Ywhaz 14-3-3 protein zeta/delta, Cricetulus griseus [G3HKZ1]

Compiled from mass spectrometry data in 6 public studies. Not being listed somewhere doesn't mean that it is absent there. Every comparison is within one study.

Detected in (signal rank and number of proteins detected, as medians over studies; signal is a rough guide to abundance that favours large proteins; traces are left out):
- CHO-K1 cells	#140 of 3000 (5 studies, 51 to 220)
- CHO-K1GS cells	#620 of 4700 (1 study)

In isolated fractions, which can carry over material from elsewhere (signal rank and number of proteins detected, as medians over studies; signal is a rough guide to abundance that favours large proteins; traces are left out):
- CHO cells, culture medium	#110 of 1400 (1 study)
- CHO-K1 cells, microvesicles	#90 of 300 (1 study)

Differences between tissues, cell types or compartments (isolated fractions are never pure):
- small extracellular vesicles vs microvesicles, logarithmic phase, in Cricetulus griseus CHO-K1 cells: quantified only in MV log phase (n=2)